# CYP2J2 – Cytochrome P450 2J2 in Homo sapiens

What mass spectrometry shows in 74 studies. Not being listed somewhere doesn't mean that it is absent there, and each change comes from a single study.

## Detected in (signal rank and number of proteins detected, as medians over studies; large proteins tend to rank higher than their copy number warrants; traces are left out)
intestine [no. 1200 of 2600 (1 study)]
liver spheroids [no. 1900 of 5900 (1 study)]
SW1463 cells [no. 2600 of 8600 (1 study)]
hepatocytes [no. 1900 of 4100 (5 studies, 1600 to 2300)]
left ventricle [no. 2500 of 6700 (2 studies, 1200 to 3900)]
primary hepatocytes [no. 2200 of 5400 (2 studies, 2100 to 2400)]
heart left ventricle [no. 2600 of 6800 (2 studies, 1900 to 3200)]
liver [no. 2200 of 4900 (15 studies, middle half 1800 to 2600)]
HEK293T cells (Homo sapiens with Severe acute respiratory syndrome coronavirus 2) [no. 2500 of 5200 (1 study)]
prostate cancer organoids [no. 3000 of 7100 (1 study)]
hepatocyte spheroids [no. 2100 of 3400 (2 studies, 1700 to 2500)]
jejunal enterocytes [no. 2800 of 6200 (1 study)]
PANC-1 cells [no. 3500 of 8600 (1 study)]
iPSC-derived cardiomyocytes [no. 2600 of 4600 (2 studies, 2100 to 3000)]
interventricular septum [no. 2800 of 5400 (1 study)]
right atrial appendage [no. 2700 of 3900 (1 study)]
cardiac organoids [no. 3600 of 6600 (1 study)]
colorectal cancer organoids [no. 3600 of 6400 (1 study)]
jejunal mucosa [no. 3800 of 6400 (1 study)]
patient-derived tumoroids [no. 4000 of 6600 (1 study)]
Huh7 cells [no. 4300 of 7400 (3 studies, 1100 to 4500)]
Huh7 cells (Homo sapiens with MERS coronavirus) [no. 4100 of 6900 (1 study)]
MCF-7 cells [no. 4400 of 7400 (3 studies, 2100 to 5200)]
colon goblet cells [no. 4300 of 6800 (1 study)]
Huh7 cells (Homo sapiens with Severe acute respiratory syndrome coronavirus 2) [no. 4600 of 7600 (1 study)]
transplanted colon organoids [no. 4600 of 6700 (1 study)]
placenta barrier model [no. 4700 of 7000 (1 study)]
lymphoma cell lines [no. 5500 of 9100 (1 study)]
Calu-3 cells (Homo sapiens with Severe acute respiratory syndrome coronavirus 2) [no. 5100 of 7400 (1 study)]
LS180 cells [no. 6200 of 11000 (1 study)]
293T cells [no. 5300 of 7600 (1 study)]
293T cells (Homo sapiens with Severe acute respiratory syndrome coronavirus 2) [no. 5300 of 7600 (1 study)]
HEK293 cells [no. 5700 of 8700 (1 study)]
LNCaP cells [no. 5800 of 8800 (1 study)]
Flp-In T-REx 293 cells [no. 5700 of 8300 (1 study)]
MIA PaCa-2 cells [no. 5800 of 8600 (1 study)]

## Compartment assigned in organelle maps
endoplasmic reticulum/sarcoplasmic reticulum [iPSC-CMs]

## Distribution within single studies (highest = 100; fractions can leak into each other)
LCC2 cells 100, SK-BR-3 cells 60, HCC1187 cells 54, HCC70 cells 52, down to HCC1569 cells 36
HCC1419 cells 100, MCF7 cells 40, SUM149PT cells 32, HCC1143 cells 31, down to MDA-MB-157 cells 19
fractions of neural stem cells: cytosol 100, whole 56
fractions of HEK293T cells: REEP5-positive ER membrane vesicles 100, microsomes 18, whole 8

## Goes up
nsp15 H235A EndoU mutant vs wild-type SARS-CoV-2 (72 h) — human stem cell-derived lung alveolar type II epithelial cells — 2.6-fold (n=3)
ancestral SARS-CoV-2 (3 days) vs UV-inactivated ancestral virus — human Calu-3 lung adenocarcinoma cells — 1.4-fold (n=3)
ancestral SARS-CoV-2 (3 days) vs not infected — human Calu-3 lung adenocarcinoma cells — 1.5-fold (n=3)
alpha variant SARS-CoV-2 (3 days) vs not infected — human Calu-3 lung adenocarcinoma cells — 1.4-fold (n=3)
ancestral SARS-CoV-2 (7 days) vs UV-inactivated ancestral virus — human Calu-3 lung adenocarcinoma cells — 1.4-fold (n=3); this study has 2 more such comparisons
elafibranor (5x Cmax, 7 days) vs DMSO vehicle — 3D spheroids of primary human hepatocytes — 1.8-fold (n=5)
day 60 vs day 5 of maturation, wild type — human iPSC-derived cardiomyocytes — quantified only in WT day 60 flat (n=3)
passage 0 vs day 17 of differentiation — human induced pluripotent stem cells differentiated into keratinocytes in culture — quantified only in Passage 0 (n=5)
hepatocellular carcinoma vs intrahepatic cholangiocarcinoma on normal liver — fresh-frozen tumour tissue from patients with liver or bile duct cancers — 37-fold (n=6)
tamoxifen-resistant (TAMR) vs parental, both serum-starved and unstimulated — human MCF7 breast cancer cells — 3.6-fold (n=3)
long-term estrogen-deprived (LTED) cells in their own estrogen-free medium vs parental cells in normal medium — human MCF7 breast cancer cells — 2.6-fold (n=3)
tamoxifen-resistant (TAMR) cells with 4-hydroxytamoxifen vs parental cells in normal medium — human MCF7 breast cancer cells — 5.8-fold (n=3)
long-term estrogen deprivation vs parental regular medium — human MCF7 breast cancer cells — 3-fold (n=3)
day 10 vs day 1 of differentiation, with IGF1 — primary human myotubes differentiated in culture from skeletal muscle myoblasts in serum-free medium — 2.8-fold (n=4)
differentiation for 10 days vs undifferentiated, wild type — human SH-SY5Y neuroblastoma cells — 1.8-fold (n=3)
hypoxia vs normoxia, both at pH 7.4 — human SW1222 colorectal cancer cells — 1.8-fold (n=3)

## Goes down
colorectal cancer tumor vs adjacent normal tissue — colon tissue from colorectal cancer patients — 1.5-fold (n=45)
differentiated cells vs stem cells — differentiated epithelial cells of human colon organoids grown in vitro vs stem cells of human colon organoids grown in vitro — 2-fold (n=3)
gefitinib-resistant HCC827/GR vs parental HCC827 — human HCC827 lung adenocarcinoma cells — 3.8-fold (n=3)
Ngn2-induced neurons (18 days) vs hiPSCs — human hiPSC-derived Ngn2-induced neurons vs human hiPSCs — 3.1-fold (n=2)
Crohn's disease vs healthy control — intestinal biopsies (ileum or colon) from newly diagnosed, treatment-naive patients and healthy controls — 4.9-fold (n=67)
hepatocellular carcinoma tumor vs adjacent non-tumor tissue — liver tissue from patients with hepatocellular carcinoma — 2.7-fold (n=124)
lymphocyte-rich hepatocellular carcinoma vs adjacent normal tissue — formalin-fixed paraffin-embedded liver tissue from patients with hepatocellular carcinoma — 2.3-fold (n=13)
hepatocellular carcinoma tumor vs adjacent non-tumorous liver — immune cell-depleted cell pellets (tumor, hepatocyte and stromal cells) from liver tissue of patients with hepatocellular carcinoma — 2.4-fold (n=29)
IGF1 supplementation vs none, day 8 of differentiation — primary human myotubes differentiated in culture from skeletal muscle myoblasts in serum-free medium — 2.3-fold (n=4)
RMC-7977 (168 h) vs DMSO — human PANC-1 pancreatic cancer cells — 2.4-fold (n=3)
10 µM TBBPS vs DMSO (8 days) — in vitro differentiated human SGBS adipocytes — quantified only in DMSO 8 days (n=4)
10 µM TCBPA vs DMSO (8 days) — in vitro differentiated human SGBS adipocytes — quantified only in DMSO 8 days (n=4)
10 µM TCBPS vs DMSO (8 days) — in vitro differentiated human SGBS adipocytes — quantified only in DMSO 8 days (n=4)
EL133 vs DMSO — human U2OS cells — 2.4-fold (n=4)
Bardoxolone vs DMSO — human U2OS cells — 3-fold (n=4)

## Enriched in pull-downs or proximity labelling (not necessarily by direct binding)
N3pSof probe (100 µM) vs DMSO — probe-labelled protein enrichments from human HEK293T cells — 5.8-fold (n=4)
N3pSof probe (200 µM) vs DMSO — probe-labelled protein enrichments from human HEK293T cells — 9.2-fold (n=4)

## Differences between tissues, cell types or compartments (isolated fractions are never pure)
hepatic stellate cells vs hepatocytes — Homo sapiens — quantified only in Hepatocytes (n=3)
liver sinusoidal endothelial cells vs hepatocytes — Homo sapiens — quantified only in Hepatocytes (n=3)
nucleus vs whole cell input — human neural stem cells — quantified only in whole cell input (n=4)
nucleus vs cytosol — human neural stem cells — quantified only in cytosol (n=4)